# nqrA – Na(+)-translocating NADH-quinone reductase subunit A, Pseudomonas aeruginosa

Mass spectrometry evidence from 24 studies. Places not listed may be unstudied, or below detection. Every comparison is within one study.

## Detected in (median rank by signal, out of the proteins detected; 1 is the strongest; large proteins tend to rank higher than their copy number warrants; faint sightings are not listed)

cultured cells (Pseudomonas aeruginosa with Pseudomonas phage WCHPA-P1): rank 270 of 3400 (1 study)
cultured cells: rank 530 of 2600 (20 studies, middle half 400 to 730)
cultured cells (Pseudomonas aeruginosa with Pseudomonas phage phiKZ): rank 580 of 3000 (2 studies, 470 to 680)
intracellular in epithelial cells (Pseudomonas aeruginosa with Homo sapiens): rank 840 of 4200 (1 study)

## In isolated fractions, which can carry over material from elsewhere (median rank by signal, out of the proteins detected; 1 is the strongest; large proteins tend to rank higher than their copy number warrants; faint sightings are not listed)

cultured cells, extracellular vesicles: rank 220 of 1200 (1 study)
cultured cells, membranes: rank 410 of 3600 (1 study)
cultured cells, polyphosphate granule-enriched pellet: rank 190 of 720 (1 study)

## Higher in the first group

Pseudomonas aeruginosa clinical isolate LESB58 grown in cation-adjusted Mueller-Hinton broth | carbenicillin (4 h) vs untreated 4 h control | 1.8× (n=4)
Pseudomonas aeruginosa UCBPP-PA14 cells in MOPS minimal medium | nutrient-replete growth vs 48 h nitrogen starvation | 3.2× (n=4)

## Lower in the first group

Pseudomonas aeruginosa cultured in LB medium to early stationary phase | oxaborole-resistant mutant 7 vs wild type | 1.6× (n=4)
Pseudomonas aeruginosa cultured in LB medium to early stationary phase | oxaborole-resistant mutant 11 vs wild type | 1.5× (n=4)